== LRP chaperone MESD (MESD), Felis catus ==

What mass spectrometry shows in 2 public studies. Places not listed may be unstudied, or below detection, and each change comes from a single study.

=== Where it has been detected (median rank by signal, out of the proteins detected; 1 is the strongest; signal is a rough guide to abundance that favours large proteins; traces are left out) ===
- oocytes — #410 of 3200 (1 study)
- renal cortex — #1000 of 2600 (1 study)
- renal medulla — #1300 of 2400 (1 study)